Pro-Val

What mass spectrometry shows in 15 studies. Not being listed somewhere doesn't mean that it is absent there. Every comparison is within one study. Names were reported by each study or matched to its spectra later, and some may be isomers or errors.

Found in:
feces (Mus musculus) — 3 studies
small intestine contents (Mus musculus) — 2 studies
cultured cells (Bacteroides fragilis) — 1 study
cultured cells (Bacteroides thetaiotaomicron) — 1 study
cultured cells (Bifidobacterium longum) — 1 study
feces (Homo sapiens) — 1 study
liver (Homo sapiens) — 1 study
cultured cells (Lacticaseibacillus casei) — 1 study
small intestine (Mus musculus) — 1 study
duodenum (Mus musculus) — 1 study
ileum (Mus musculus) — 1 study
jejunum (Mus musculus) — 1 study
cecal contents (Mus musculus) — 1 study
cecal contents (Mus musculus with Eggerthella lenta) — 1 study
large intestine contents (Mus musculus) — 1 study
large intestine contents (Mus musculus with Eggerthella lenta) — 1 study
small intestine contents (Mus musculus with Eggerthella lenta) — 1 study
cerebral cortex (Mus musculus) — 1 study
fruit locular tissue (Solanum lycopersicum) — 1 study
feces (microbial community with Homo sapiens) — 1 study

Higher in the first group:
colorectal cancer vs healthy controls — human feces — 2.5× (n=30)

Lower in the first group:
grain-based chow vs low-fiber purified diet, both with anti-PD-1 — feces of female C57BL/6J mice bearing subcutaneous tumors — 3.3× (n=6)
high-cellulose purified diet with 1.9% inulin vs low-fiber purified diet, both with anti-PD-1 — feces of female C57BL/6J mice bearing subcutaneous tumors — 2.6× (n=6)